Pyridoxal-dependent decarboxylase domain-containing protein 1 (Pdxdc1), Mus musculus [Q99K01] (entries 1 to 204 of 408)

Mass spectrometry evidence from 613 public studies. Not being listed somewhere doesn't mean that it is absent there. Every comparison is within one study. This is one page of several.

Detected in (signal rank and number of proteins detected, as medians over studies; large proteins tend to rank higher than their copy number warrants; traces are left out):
  proximal colon | rank 98 of 5900 (1 study)
  sublingual gland | rank 89 of 3900 (1 study)
  distal colon | rank 110 of 6000 (1 study)
  colon epithelial cells | rank 140 of 4700 (5 studies, 100 to 820)
  colon epithelium (Mus musculus with Citrobacter rodentium) | rank 160 of 6300 (1 study)
  colon enterocytes | rank 130 of 1500 (1 study)
  intestinal epithelial cells | rank 290 of 7300 (1 study)
  submandibular gland | rank 230 of 3900 (1 study)
  colon secretory progenitor cells | rank 130 of 1100 (1 study)
  colon | rank 220 of 3300 (12 studies, middle half 200 to 310)
  colon (Mus musculus with Citrobacter rodentium) | rank 270 of 4700 (1 study)
  Paneth cells (Mus musculus with Salmonella enterica) | rank 270 of 4600 (1 study)
  colonic mucus | rank 150 of 1500 (1 study)
  mini-oocytes | rank 310 of 6000 (1 study)
  large intestine | rank 340 of 7300 (1 study)
  Paneth cells | rank 290 of 4600 (1 study)
  cecum | rank 290 of 4200 (1 study)
  intestinal crypts | rank 310 of 3800 (2 studies, 230 to 390)
  gastric epithelial cells | rank 360 of 4400 (1 study)
  spermatocytes | rank 470 of 7000 (1 study)
  ileum | rank 450 of 6100 (1 study)
  sperm | rank 400 of 4200 (3 studies, 180 to 1200)
  lacrimal gland | rank 230 of 1500 (1 study)
  late 2-cell embryo | rank 450 of 5200 (2 studies, 400 to 500)
  ML-1 cells | rank 540 of 7000 (1 study)
  colon absorptive progenitor cells | rank 270 of 1600 (1 study)
  late 1-cell embryo | rank 490 of 5200 (2 studies, 450 to 540)
  pancreatic islets | rank 520 of 5700 (6 studies, 250 to 870)
  pancreatic beta cells | rank 370 of 2700 (2 studies, 310 to 440)
  MII oocytes | rank 530 of 5200 (3 studies, 460 to 650)
  lung fibroblasts | rank 630 of 7100 (1 study)
  cortical astrocytes | rank 610 of 6500 (1 study)
  MIN6 cells | rank 600 of 5600 (2 studies, 410 to 790)
  KP-1 cells | rank 530 of 3600 (1 study)
  N9 microglia | rank 760 of 6300 (1 study)
  pericytes | rank 680 of 5000 (1 study)
  tendon | rank 480 of 2300 (1 study)
  small intestine epithelium | rank 650 of 4200 (2 studies, 550 to 740)
  germinal vesicle oocytes | rank 610 of 3800 (2 studies, 410 to 820)
  E0771 cells | rank 790 of 6000 (1 study)
  nucleus pulposus | rank 670 of 4300 (1 study)
  cecal submucosal edema | rank 470 of 2100 (1 study)
  KPK cells | rank 630 of 3700 (1 study)
  skin fibroblasts | rank 760 of 5400 (1 study)
  intestine | rank 910 of 7600 (3 studies, 760 to 1400)
  fibroblasts | rank 840 of 6400 (2 studies, 750 to 940)
  GT1-7 cells | rank 650 of 3700 (1 study)
  spermatogonia | rank 820 of 5900 (2 studies, 560 to 1100)
  colon crypt stem cells | rank 440 of 1600 (1 study)
  embryo head | rank 950 of 7400 (1 study)
  type II pneumocytes | rank 450 of 1600 (1 study)
  IMG microglial cells | rank 1000 of 7700 (2 studies)
  B16-F10 cells | rank 1000 of 7400 (1 study)
  pancreas | rank 1000 of 7000 (3 studies, 450 to 1100)
  full-grown oocytes | rank 680 of 3200 (2 studies, 640 to 710)
  jejunum | rank 890 of 5400 (3 studies, 550 to 1300)
  granulosa cells | rank 690 of 3200 (1 study)
  cardiac outflow tract | rank 960 of 6200 (1 study)
  hepatoma cells | rank 1100 of 8600 (1 study)
  testis | rank 920 of 5500 (8 studies, middle half 700 to 1100)
  4-cell embryo | rank 560 of 2000 (3 studies, 400 to 620)
  NSC-34 cells | rank 990 of 6300 (1 study)
  round spermatids | rank 1000 of 6100 (2 studies, 610 to 1400)
  CLU177 cells | rank 820 of 4100 (1 study)
  kidney medullary cells | rank 840 of 4200 (1 study)
  intestinal organoids | rank 880 of 4600 (3 studies, 690 to 1000)
  alveolar type 2 cells | rank 800 of 3700 (1 study)
  colon tuft cells | rank 380 of 830 (1 study)
  NCU10K cells | rank 820 of 3600 (1 study)
  MEF cells | rank 990 of 5100 (1 study)
  stomach | rank 1200 of 7700 (3 studies, 840 to 1600)
  tenocytes | rank 1100 of 6200 (1 study)
  embryo | rank 1000 of 5400 (2 studies, 450 to 1600)
  dorsal root ganglion | rank 1300 of 7900 (3 studies, 1100 to 1300)
  embryonic fibroblasts | rank 1000 of 5000 (25 studies, middle half 820 to 1300)
  mIMCD-3 cells | rank 1100 of 5100 (2 studies, 760 to 1400)
  visceral adipose tissue | rank 1200 of 6300 (2 studies, 760 to 1600)
  2-cell embryo | rank 650 of 1800 (2 studies, 600 to 700)
  B16 cells | rank 1100 of 5600 (1 study)
  neocortex | rank 1100 of 5100 (1 study)
  immortalized macrophages | rank 1100 of 4900 (1 study)
  small intestine | rank 1200 of 6000 (2 studies, 1200 to 1300)
  8-cell embryo | rank 690 of 1900 (4 studies, 520 to 880)
  forebrain | rank 1400 of 7600 (1 study)
  TtT/GF cells | rank 720 of 2000 (1 study)
  intestinal villus | rank 520 of 1000 (1 study)
  lung tumor | rank 1200 of 5000 (2 studies)
  MH22a cells | rank 1300 of 6300 (1 study)
  bEnd.3 cells | rank 1200 of 5300 (2 studies, 1100 to 1400)
  glomeruli | rank 1700 of 9700 (1 study)
  iKras PDAC cells | rank 1200 of 5100 (1 study)
  pancreatic cancer organoids | rank 1200 of 5100 (1 study)
  1-cell embryo | rank 780 of 2000 (2 studies, 720 to 840)
  MPC3 cells | rank 880 of 2500 (1 study)
  lymph node fibroblastic reticular cells | rank 920 of 2800 (1 study)
  LM3 cells | rank 1300 of 5800 (1 study)
  Hepa 1-6 cells | rank 1600 of 7800 (1 study)
  liver sinusoidal endothelial cells | rank 1400 of 6500 (1 study)
  RAW264.7 cells | rank 1300 of 5100 (4 studies, 810 to 1400)
  LLC cells | rank 1300 of 5500 (1 study)
  muscle | rank 1100 of 3500 (1 study)
  forepaw | rank 1100 of 3500 (1 study)
  midbrain | rank 1300 of 5100 (1 study)
  oocytes | rank 860 of 2000 (7 studies, 470 to 1100)
  tear fluid | rank 690 of 1300 (2 studies, 680 to 700)
  metaphase II oocytes | rank 780 of 1600 (1 study)
  pancreatic epithelial cells | rank 1400 of 5400 (1 study)
  intestinal crypt (Paneth cell-enriched) | rank 610 of 1000 (1 study)
  prostate | rank 1100 of 3100 (2 studies, 950 to 1200)
  Neuro-2a cells | rank 1400 of 5200 (2 studies, 1200 to 1600)
  gastruloids | rank 1400 of 5000 (1 study)
  calvarial osteoblasts | rank 1400 of 4800 (1 study)
  NIH-3T3 cells | rank 1300 of 4600 (8 studies, middle half 950 to 1500)
  paw skin | rank 1600 of 6900 (2 studies, 1500 to 1700)
  thoracic aorta | rank 1700 of 7900 (1 study)
  cortical thymic epithelial cells | rank 1100 of 2900 (1 study)
  oocytes and preimplantation embryos | rank 1000 of 2600 (1 study)
  cancer-associated fibroblasts | rank 1500 of 5500 (1 study)
  cornea | rank 680 of 1100 (1 study)
  ovary | rank 1700 of 6900 (2 studies, 1400 to 2000)
  lung adenocarcinoma cells | rank 1500 of 5500 (1 study)
  back skin | rank 1200 of 3600 (1 study)
  thalamus | rank 1900 of 8800 (1 study)
  cortex | rank 1700 of 6700 (1 study)
  cortical neurons (Mus musculus with West Nile virus) | rank 1400 of 4800 (1 study)
  podocytes | rank 1600 of 5500 (2 studies, 930 to 2200)
  Pfa1 cells | rank 1400 of 4100 (1 study)
  reprogrammed hepatocytes | rank 1300 of 3800 (1 study)
  somites | rank 1900 of 7500 (1 study)
  bone marrow-derived macrophages | rank 1500 of 5100 (11 studies, middle half 1300 to 1600)
  Pfa1 embryonic fibroblasts | rank 950 of 1900 (1 study)
  cortical neurons | rank 1600 of 5800 (6 studies, 1000 to 2300)
  BMA3.1A7 cells | rank 1600 of 5500 (1 study)
  pluripotent stem cells | rank 1800 of 7000 (1 study)
  J774A.1 cells | rank 1700 of 5900 (1 study)
  hypothalamus | rank 1700 of 6200 (6 studies, 960 to 2700)
  neural progenitor cells | rank 1500 of 4600 (2 studies, 1000 to 2000)
  gonadal white adipocytes | rank 1900 of 7600 (1 study)
  spinal cord neural stem cells | rank 1600 of 5400 (1 study)
  blood progenitor cells | rank 2100 of 8300 (1 study)
  neural retina | rank 1800 of 6200 (2 studies, 1600 to 2000)
  pulmonary artery smooth muscle cells | rank 1100 of 2200 (1 study)
  posterior presomitic mesoderm | rank 2000 of 7400 (1 study)
  3T3-L1 adipocytes | rank 1200 of 3000 (1 study)
  cultured microglia | rank 1900 of 7000 (1 study)
  liver | rank 1600 of 5200 (72 studies, middle half 1300 to 2000)
  retina | rank 1600 of 4600 (8 studies, middle half 910 to 2000)
  Hoxb8-derived macrophages | rank 1700 of 5100 (2 studies, 1400 to 2000)
  cardiac endothelial cells | rank 1100 of 2100 (1 study)
  BV-2 cells | rank 1800 of 6200 (3 studies, 1600 to 2000)
  spinal cord stem cell cultures | rank 1600 of 4900 (1 study)
  Th2 cells | rank 2000 of 7200 (2 studies, 1500 to 2500)
  anterior presomitic mesoderm | rank 2000 of 7500 (1 study)
  embryonic cerebral cortex | rank 1800 of 6200 (2 studies, 1500 to 2200)
  lung tumor-derived cells | rank 1000 of 1800 (1 study)
  head | rank 1800 of 5800 (1 study)
  alveolar macrophages | rank 1500 of 4000 (1 study)
  subcutaneous adipose tissue | rank 1900 of 6200 (2 studies, 1700 to 2100)
  primary hepatocytes | rank 1700 of 4900 (2 studies, 1500 to 1900)
  diaphragm | rank 1900 of 6100 (1 study)
  kidney | rank 1800 of 5500 (22 studies, middle half 1400 to 2100)
  astrocytes | rank 2000 of 6800 (2 studies, 1400 to 2600)
  mammary tumor cells | rank 1300 of 2700 (1 study)
  cortical cultures (Mus musculus with Human alphaherpesvirus 1) | rank 1600 of 4100 (1 study)
  cerebrospinal fluid | rank 1300 of 2800 (1 study)
  epididymal white adipose tissue | rank 1800 of 5500 (4 studies, 340 to 2100)
  retinal progenitor cells | rank 1700 of 4700 (1 study)
  thymus | rank 2200 of 7900 (2 studies, 2000 to 2500)
  cortical cultures | rank 1600 of 4200 (1 study)
  neural stem cells | rank 1600 of 4000 (3 studies, 1500 to 2000)
  spleen | rank 2100 of 7000 (10 studies, middle half 1700 to 2900)
  hippocampal neurons | rank 2200 of 7300 (2 studies, 1700 to 2700)
  hepatocytes | rank 1900 of 5300 (4 studies, 1500 to 2400)
  C2C12 cells | rank 2000 of 6100 (2 studies, 1400 to 2600)
  MutuDC cells | rank 2100 of 6400 (1 study)
  sciatic nerve | rank 1900 of 5500 (6 studies, 1000 to 2500)
  aortic arch | rank 1100 of 1700 (1 study)
  bone marrow-derived macrophages (Mus musculus with Mycobacterium avium) | rank 1200 of 2100 (1 study)
  lens | rank 1500 of 3100 (2 studies, 1400 to 1500)
  right atrium | rank 2000 of 5500 (2 studies, 1800 to 2100)
  prefrontal cortex | rank 2000 of 5600 (4 studies, 1900 to 2300)
  saliva | rank 1400 of 2700 (1 study)
  RIL-175 cells | rank 1200 of 1900 (1 study)
  hematopoietic progenitor cells | rank 2200 of 6600 (1 study)
  hippocampal CA pyramidal cell layer | rank 1700 of 3800 (1 study)
  adipose tissue | rank 2200 of 6500 (1 study)
  embryonic stem cells | rank 1900 of 5000 (25 studies, middle half 1500 to 2200)
  AML12 cells | rank 1700 of 4100 (3 studies, 1600 to 2100)
  mast cells | rank 2200 of 6600 (1 study)
  left atrium | rank 2000 of 5300 (2 studies, 1900 to 2100)
  immortalized bone marrow-derived macrophages | rank 1900 of 4800 (4 studies, 1000 to 3200)
  Ba/F3 cells | rank 1900 of 4900 (3 studies, 1300 to 2000)
  tail tendon | rank 1300 of 2300 (1 study)
  kidney glomerulus | rank 2600 of 8800 (1 study)
  lung | rank 2100 of 5700 (16 studies, middle half 1600 to 2500)
  CD8+ T cells | rank 2300 of 6900 (8 studies, middle half 1900 to 2900)
  macrophages | rank 2100 of 5500 (2 studies, 1800 to 2400)
  RAW264.7 cells (Mus musculus with Streptococcus suis) | rank 1500 of 2800 (1 study)
  peripheral nerve | rank 1500 of 2900 (1 study)
  spinal cord | rank 1600 of 3400 (4 studies, 1200 to 2400)
  B cells | rank 2300 of 6800 (2 studies, 1200 to 3500)
  activated B cells | rank 2500 of 7800 (2 studies, 2300 to 2700)
  inhibitory forebrain neurons | rank 1800 of 3800 (1 study)
  small cell lung cancer cells | rank 2200 of 5700 (1 study)